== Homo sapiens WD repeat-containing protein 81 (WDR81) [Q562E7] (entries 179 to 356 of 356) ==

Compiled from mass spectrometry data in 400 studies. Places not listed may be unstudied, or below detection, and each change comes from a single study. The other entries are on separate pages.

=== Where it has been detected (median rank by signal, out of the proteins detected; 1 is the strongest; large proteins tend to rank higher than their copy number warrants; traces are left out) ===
  valve interstitial cells: rank 4200 of 7600 (1 study)
  OVCAR-8 cells: rank 3700 of 6000 (1 study)
  Hep3B2.1-7 cells: rank 3900 of 6600 (1 study)
  HT-29 cells: rank 4600 of 9100 (3 studies, 3000 to 4700)
  SW620 cells: rank 4200 of 7300 (2 studies, 3800 to 4500)
  glioblastoma: rank 4400 of 8300 (2 studies, 2900 to 5900)
  breast: rank 3900 of 6600 (2 studies, 3900 to 4000)
  H1299 cells: rank 4200 of 7500 (2 studies, 3600 to 4800)
  HFFF-TERT fibroblasts (Homo sapiens with Human betaherpesvirus 5): rank 4300 of 7800 (1 study)
  A375 cells: rank 4400 of 8000 (5 studies, 3700 to 5400)
  1BR3-hTERT cells: rank 4200 of 7400 (1 study)
  colon organoids: rank 4200 of 7500 (1 study)
  liver metastasis: rank 4100 of 7000 (1 study)
  Jurkat cells: rank 4300 of 7700 (5 studies, 2300 to 4800)
  foreskin fibroblasts: rank 4200 of 7200 (1 study)
  OCI-AML5 cells: rank 3800 of 5900 (1 study)
  SK-MEL-147 cells: rank 4400 of 8000 (1 study)
  COR-L24 cells: rank 4600 of 8500 (1 study)
  BT-20 cells: rank 4500 of 8100 (1 study)
  SNU-C5 cells (Homo sapiens with Escherichia coli): rank 4800 of 9100 (1 study)
  1321N1 cells: rank 5200 of 11000 (1 study)
  U-87 MG cells: rank 4500 of 7900 (2 studies, 4200 to 4700)
  A673 cells: rank 4000 of 6300 (1 study)
  SNU-C5 cells: rank 4500 of 8000 (1 study)
  LP-1 cells: rank 4600 of 8100 (1 study)
  differentiated neural progenitor cells: rank 3900 of 5900 (1 study)
  SNU-423 cells: rank 4100 of 6600 (1 study)
  mobilized peripheral blood CD34+ cells: rank 4700 of 8300 (1 study)
  pericytes: rank 4100 of 6500 (1 study)
  pericytes (Homo sapiens with Severe acute respiratory syndrome coronavirus 2): rank 4100 of 6500 (1 study)
  VCaP cells: rank 4300 of 7100 (1 study)
  colorectal tumor: rank 5100 of 10000 (1 study)
  HEK293 cells: rank 4400 of 7500 (17 studies, middle half 3800 to 4900)
  white matter: rank 4300 of 6900 (1 study)
  HAP1 cells: rank 4400 of 7200 (5 studies, 3200 to 5900)
  HEK293T cells: rank 4500 of 7600 (13 studies, middle half 4200 to 4600)
  EOL-1 cells: rank 3900 of 5900 (1 study)
  pericytes (Homo sapiens with Human immunodeficiency virus 1 with Severe acute respiratory syndrome coronavirus 2): rank 4200 of 6500 (1 study)
  MDA-MB-468 cells: rank 4200 of 6700 (3 studies, 3100 to 4400)
  JeKo-1 cells: rank 3900 of 5500 (1 study)
  PC-3 cells: rank 4500 of 7500 (4 studies, 3800 to 6000)
  BT-474 cells: rank 4600 of 7700 (2 studies, 3500 to 5700)
  bone marrow mesenchymal stromal cells: rank 4000 of 5800 (1 study)
  A431 cells: rank 4600 of 7900 (1 study)
  RS4;11 cells: rank 4000 of 5800 (1 study)
  Flp-In T-REx 293 cells: rank 4700 of 8300 (1 study)
  K562 cells: rank 4600 of 7700 (5 studies, 4000 to 5300)
  cerebral organoids: rank 4600 of 7700 (2 studies, 3900 to 5200)
  OCI-AML2 cells: rank 4100 of 6100 (1 study)
  cardiac organoids: rank 4300 of 6600 (1 study)
  intestinal organoid monolayers (Homo sapiens with microbial community): rank 4200 of 6300 (1 study)
  U2OS cells: rank 4800 of 8300 (4 studies, 4500 to 4900)
  A549 cells (Homo sapiens with Influenza A virus): rank 4900 of 8600 (3 studies, 3600 to 5200)
  placenta barrier model: rank 4500 of 7200 (1 study)
  induced neurons: rank 4700 of 7600 (3 studies, 3900 to 5400)
  exocrine pancreas parenchyma: rank 4100 of 5900 (1 study)
  lentoid bodies: rank 5000 of 8700 (1 study)
  iPSC-derived neurons: rank 4800 of 8100 (3 studies, 3900 to 5300)
  prostate cancer cells: rank 5300 of 9600 (1 study)
  metastatic pancreatic ductal adenocarcinoma tumor: rank 4500 of 7000 (1 study)
  embryoid bodies: rank 4600 of 7200 (1 study)
  cervical squamous cell carcinoma cells: rank 4300 of 6300 (1 study)
  cardiac endothelial cells: rank 5000 of 8400 (1 study)
  skin organoid epidermis: rank 4600 of 7100 (1 study)
  Ewing sarcoma cells: rank 4700 of 7300 (1 study)
  endothelial colony forming cells: rank 5100 of 8300 (1 study)
  BLM cells: rank 4900 of 7700 (1 study)
  RKO cells: rank 4700 of 7300 (3 studies, 4000 to 4800)
  iPSC-derived astrocytes (Homo sapiens with JC polyomavirus): rank 4800 of 7600 (1 study)
  intestinal organoid monolayers: rank 4400 of 6300 (1 study)
  H460 cells: rank 4500 of 6500 (1 study)
  GAMG cells: rank 4800 of 7400 (1 study)
  iPSC-derived cardiac cells: rank 4600 of 6800 (1 study)
  iPSC-derived cardiomyocytes: rank 5200 of 8600 (2 studies, 4300 to 6200)
  ARPE-19 cells: rank 5200 of 8300 (1 study)
  HaCaT cells: rank 5400 of 9000 (2 studies, 5200 to 5600)
  blood outgrowth endothelial cells: rank 5200 of 8300 (1 study)
  aortic endothelial cells: rank 5300 of 8600 (1 study)
  HUVEC: rank 5500 of 8900 (2 studies, 5200 to 5700)
  SEM cells: rank 5200 of 8100 (1 study)
  hESC-derived organoids: rank 4900 of 7200 (1 study)
  Merkel cell carcinoma xenograft tumor (Homo sapiens with Mus musculus): rank 6000 of 11000 (1 study)
  MCF7 cells: rank 5100 of 7600 (7 studies, 1300 to 5900)
  liver endothelial cells: rank 5400 of 8400 (1 study)
  lung endothelial cells: rank 5400 of 8500 (1 study)
  kidney endothelial cells: rank 5400 of 8500 (1 study)
  Caco-2 cells: rank 5000 of 7400 (1 study)
  LPS141 cells: rank 5300 of 8200 (1 study)
  induced pluripotent stem cells: rank 5300 of 8000 (4 studies, 4600 to 6000)
  Caco-2 cells (Homo sapiens with Severe acute respiratory syndrome coronavirus 2): rank 5100 of 7400 (1 study)
  BE(2)-C cells: rank 5200 of 7400 (1 study)
  embryonic stem cells: rank 5800 of 9200 (2 studies, 5500 to 6100)
  PANC-1 cells: rank 5400 of 7800 (1 study)
  T-REx-293 cells: rank 5800 of 8900 (1 study)
  brain endothelial cells: rank 5700 of 8500 (1 study)
  SW1463 cells: rank 5800 of 8600 (1 study)
  NCI-H660 cells: rank 6200 of 9500 (1 study)
  HT-1080 cells: rank 6100 of 8900 (1 study)

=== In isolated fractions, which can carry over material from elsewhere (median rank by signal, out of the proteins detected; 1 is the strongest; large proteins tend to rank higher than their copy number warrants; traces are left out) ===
  retinal pigment epithelium, mitochondria-enriched fraction: rank 550 of 4100 (1 study)
  C-33 A cells, cytoplasm: rank 550 of 2300 (1 study)
  metastatic melanoma tissue, extracellular vesicles: rank 1500 of 6000 (1 study)
  A549 cells, late endosomes (Homo sapiens with Influenza A virus): rank 1800 of 7200 (1 study)
  angular gyrus, sarkosyl-insoluble fraction: rank 2200 of 7500 (1 study)

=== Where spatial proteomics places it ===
  cytosol: U2OS cells, NCI-H1568 cells, NCI-H1975 cells, NCI-H2009 cells, iNeurons, A549 cells
  cytosol, including cytoskeleton: NCI-H322 cells, U251 cells

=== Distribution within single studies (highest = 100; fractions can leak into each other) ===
  BT-20 cells 100, SUM149PT cells 91, HCC1143 cells 85, MDA-MB-157 cells 83, down to HCC38 cells 58
  BT-549 cells 100, MDA-MB-468 cells 79, HCC2157 cells 77, HCC1599 cells 70, down to MDA-MB-231 cells 42
  OCI-AML3 cells 100, MV4-11 cells 42, MOLM-13 cells 39, OCI-AML5 cells 30, down to NB4 cells 3
  SK-MEL-3 cells 100, SK-MEL-1 cells 46, A375 cells 45, SH-4 cells 26, down to G-361 cells 16
  COG-LL-355h cells 100, COG-LL-402h cells 90, Kasumi-10 cells 89, COG-LL-394h cells 81, down to HPB-ALL cells 31
  SK-MEL-2 cells 100, NCI-H2030 cells 47, NCI-H1975 cells 42, K562 cells 38, down to LPS141 cells 21
  MIA PaCa-2 cells 100, PANC-1 cells 12, AsPC-1 cells 6, HPAC cells 3, down to Panc 10.05 cells 1

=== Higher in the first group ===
  hESC-macrophage engraftment vs no macrophages, day 3 — engineered cardiac microtissues from human embryonic stem cell-derived cardiomyocytes and fibroblasts — 2.9-fold (n=7)
  cortical organoids (IDMA medium) vs undifferentiated iPSCs — 10-week cortical organoids differentiated from human induced pluripotent stem cells vs human induced pluripotent stem cells (UCLiOO017-A-1 line) — 2.6-fold (n=3)
  Torin plus ATR inhibitor vs Torin alone — cultured human cells (FamB set) — 1.5-fold (n=4)
  14 days of differentiation (PBS) vs undifferentiated — human neural stem cells differentiated in culture for 14 days vs human neural stem cells in culture — 2.3-fold (n=3)
  gefitinib-resistant HCC827/GR vs parental HCC827 — human HCC827 lung adenocarcinoma cells — 2.4-fold (n=3)
  TGFB1 (10 ng/mL, 48 h) vs untreated — human HCCLM3 hepatocellular carcinoma cells — 1.7-fold (n=3)
  Torin2 (24 h) vs DMSO — human HMC3 microglial cells — 2.6-fold (n=3)
  serum starvation (0.01% FBS, 1 day) vs complete medium — proliferative early-passage human IMR90 lung fibroblasts — 1.8-fold (n=3)
  induced hepatocytes vs iPSCs, both control — induced hepatocytes differentiated from human iPSCs in culture vs human induced pluripotent stem cells — 2.3-fold (n=5)
  Ngn2-induced neurons (18 days) vs hiPSCs — human hiPSC-derived Ngn2-induced neurons vs human hiPSCs — 5.5-fold (n=2)
  day 4 vs day 0 of neuronal differentiation — H9 human embryonic stem cells differentiating into induced neurons by NGN2 induction — 1.4-fold (n=2)
  day 6 vs day 0 of neuronal differentiation — H9 human embryonic stem cells differentiating into induced neurons by NGN2 induction — 1.3-fold (n=2)
  day 8 vs day 0 of neuronal differentiation — H9 human embryonic stem cells differentiating into induced neurons by NGN2 induction — 1.5-fold (n=2)
  day 10 vs day 0 of neuronal differentiation — H9 human embryonic stem cells differentiating into induced neurons by NGN2 induction — 1.6-fold (n=2)
  day 12 vs day 0 of neuronal differentiation — H9 human embryonic stem cells differentiating into induced neurons by NGN2 induction — 1.5-fold (n=2)
  day 7 of neuronal induction vs undifferentiated iPSCs — human iPSC-derived cells carrying doxycycline-inducible NGN2, cultured feeder-free — 1.8-fold (n=3)
  day 14 of neuronal induction vs undifferentiated iPSCs — human iPSC-derived cells carrying doxycycline-inducible NGN2, cultured feeder-free — 1.8-fold (n=3)
  passage 0 vs day 17 of differentiation — human induced pluripotent stem cells differentiated into keratinocytes in culture — 1.6-fold (n=5)
  day 7 of neuronal differentiation vs undifferentiated iPSCs — human KOLF2.1J iPSCs differentiated into neurons in culture — 1.6-fold (n=5)
  day 10 of neuronal differentiation vs undifferentiated iPSCs — human KOLF2.1J iPSCs differentiated into neurons in culture — 1.6-fold (n=5)
  day 14 of neuronal differentiation vs undifferentiated iPSCs — human KOLF2.1J iPSCs differentiated into neurons in culture — 1.7-fold (n=5)
  MYLIP knockdown vs non-targeting control — lysosomes isolated by Lyso-IP from human K562 CRISPRi cells (total lysosomal extract) — 1.7-fold (n=3)
  M1 macrophages vs monocytes — monocyte-derived myeloid cells from healthy human blood donors vs monocytes from healthy human blood donors — 2.5-fold (n=3)
  co-culture with neural progenitor cells vs spheroids alone — human MCF-7 breast cancer cells FACS-sorted from 3D spheroids — 1.4-fold (n=4)
  M2a (M-CSF, then IL-4 and IL-13) vs M1 (GM-CSF, then LPS and IFN-γ) — primary human monocyte-derived macrophages differentiated in vitro from blood CD14+ monocytes — 14-fold (n=4)
  M2c (M-CSF, then IL-10) vs M1 (GM-CSF, then LPS and IFN-γ) — primary human monocyte-derived macrophages differentiated in vitro from blood CD14+ monocytes — 13-fold (n=4)
  5 uM brequinar (24 h) vs DMSO — human PaTu-8988T pancreatic cancer cells — 1.3-fold (n=3)
  day 8 vs day 0 of neuronal induction, 2D culture — human ReNcell neural stem cells differentiated into neurons — 1.5-fold (n=2)
  day 18 vs day 0 of neuronal induction, 2D culture — human ReNcell neural stem cells differentiated into neurons — 1.6-fold (n=2)
  day 18 vs day 0 of neuronal induction, 3D culture — human ReNcell neural stem cells differentiated into neurons — 1.8-fold (n=2)
  PMA-differentiated M0 macrophages vs undifferentiated THP-1 monocytes — PMA-differentiated human THP-1 macrophages vs human THP-1 cells — 2.3-fold (n=3)
  DON plus prostratin vs untreated — human U1 promonocytic cells latently infected with HIV-1 — 1.4-fold (n=3)

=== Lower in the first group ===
  EBV infection (4 days) vs uninfected — primary B cells isolated from human peripheral blood and cultured — 1.6-fold (n=3)
  EBV infection (7 days) vs uninfected — primary B cells isolated from human peripheral blood and cultured — 1.4-fold (n=3)
  c9+FTLD-TDP vs healthy control — brain tissue from human donors — 2-fold (n=10)
  48 h after BCR stimulation vs before stimulation — primary chronic lymphocytic leukemia B cells from peripheral blood of patients, cultured ex vivo — 2.1-fold (n=6)
  96 h after BCR stimulation vs before stimulation — primary chronic lymphocytic leukemia B cells from peripheral blood of patients, cultured ex vivo — 2-fold (n=6)
  Toxoplasma gondii infection vs uninfected — cultured human cells — quantified only in uninfected (n=6)
  neoplastic parenchyma vs histologically healthy acinar parenchyma — microdissected parenchymal regions of pancreas from pancreatic ductal adenocarcinoma patients — 3.1-fold (n=9)
  DMAG-17 (3 days) vs untreated — proliferative early-passage human IMR90 lung fibroblasts — 1.6-fold (n=3)
  iPSC 201B7 vs parental dermal fibroblasts — human induced pluripotent stem cells 201B7 vs human dermal fibroblasts HDF1388 in culture — 2.1-fold (n=3)
  chronic BRAF-inhibitor resistant vs parental, both DMSO-treated — human K029A melanoma cells — 1.7-fold (n=3)
  tamoxifen-resistant (TAMR) vs parental, both serum-starved and unstimulated — human MCF7 breast cancer cells — 1.6-fold (n=3)
  M1 polarization (LPS + IFN-gamma) vs M2 polarization (IL-4 + IL-13) — in vitro polarized macrophages derived from blood monocytes of healthy donors — 2.5-fold (n=3)
  signet ring carcinoma cells vs non-cancerous epithelial cells — laser-microdissected cells from formalin-fixed prostate tissue of a patient with signet ring cell carcinoma — 2.1-fold (n=3)
  48 h after enzymatic dissociation vs undissociated monolayer — human induced pluripotent stem cell-derived retinal pigment epithelium monolayers — 1.4-fold (n=3)
  palbociclib alone (enlarged) vs palbociclib plus Torin1 for 6 days — human RPE1 cells arrested in G1 with palbociclib — 1.4-fold (n=3)
  enlarged cells vs contact-inhibited cells, both in palbociclib for 6 days — human RPE1 cells arrested in G1 with palbociclib — 1.7-fold (n=3)

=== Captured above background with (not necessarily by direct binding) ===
  RAF1 catalytic domain-TurboID vs GFP-TurboID, both amino acid starved for 30 min — streptavidin pull-downs of biotinylated proteins from human cells with doxycycline-inducible TurboID fusions — 2-fold (n=3)
  HA lysosome IP vs FLAG control IP, both mepazine-treated — lysosome immunoprecipitates (LysoIP, HA-tagged) from patient-derived glioblastoma stem-like cells vs FLAG-tag control immunoprecipitates from patient-derived glioblastoma stem-like cells — quantified only in HA mepazine (n=4)
  APEX2-ULK1 vs APEX2 alone, both with FIP200 siRNA — APEX2 proximity-labelling streptavidin pull-downs from human HEK293 Flp-In T-REx cells — 2.6-fold (n=3)
  TurboID-TMEM192 vs cytosolic TurboID-NES, both after starvation and replenishment — streptavidin pull-downs of biotinylated proteins from human Flp-In T-REx 293 cells expressing TurboID fusions — 53-fold (n=3)
  lysosomal APEX2 (LAMP1) vs cytosolic APEX2 (NES) — streptavidin pull-downs of APEX2-biotinylated proteins from human HEK293T cells — 3.2-fold (n=3)
  late endosome/lysosome APEX2 (LAMTOR1) vs cytosolic APEX2 (NES) — streptavidin pull-downs of APEX2-biotinylated proteins from human HEK293T cells — 2.2-fold (n=3)
  wild-type ZFP36L1-APEX2 pull-down vs GFP-APEX2 control — streptavidin pull-downs of APEX2-labelled proteins from human HEK293T cells expressing APEX2 fusion constructs — 2.8-fold (n=3)
  FLAG-USP19 pull-down vs FLAG-MXRA8 pull-down — anti-FLAG pull-downs from human HEK293T cells — 2.3-fold (n=4)
  EV RNA-tagged pull-down vs control, 3 h co-incubation — RNA-binding protein pull-downs from human Jurkat T cells co-incubated with EVs from RBE cells — 4-fold (n=3)
  EV RNA-tagged pull-down vs control, 5 h co-incubation — RNA-binding protein pull-downs from human Jurkat T cells co-incubated with EVs from RBE cells — 6.9-fold (n=3)
  AATF pull-down vs normal IgG control — anti-AATF immunoprecipitates from human KMS-27 multiple myeloma cells vs anti-IgG immunoprecipitates from human KMS-27 multiple myeloma cells — quantified only in AATF IP (n=4)
  anti-KMT9α pull-down vs rabbit IgG — anti-rabbit IgG and antibody pull-downs from human PC-3M prostate cancer cells — quantified only in KMT9α IP (n=3)
  APEX2-CCNF biotinylation with biotin-phenol vs without biotin-phenol — streptavidin pull-downs from human SH-SY5Y cells stably expressing myc-APEX2-CCNF — quantified only in with biotin-phenol (n=3)

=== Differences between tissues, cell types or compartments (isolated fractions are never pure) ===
  late vs early endosomes, infected without amphotericin B — Homo sapiens A549 cells — 2.4-fold higher (n=3)
  immune-enriched vs tumor-enriched cellular neighborhood — archival FFPE triple-negative breast cancer tissue, laser-microdissected cellular neighborhoods — 2.7-fold higher (n=4)
  nucleus vs cytosol, resting cells — Homo sapiens CD4+ T cells — 2.4-fold lower (n=3)
  membrane/organelle fraction vs cytosol, resting cells — Homo sapiens CD4+ T cells — 1.7-fold lower (n=3)

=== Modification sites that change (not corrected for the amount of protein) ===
  S686 phosphorylation (Q562E7): 30 min anti-IgM stimulation vs unstimulated, both with DMSO solvent — human BL-2 Burkitt lymphoma cells — 1.4-fold higher (n=2)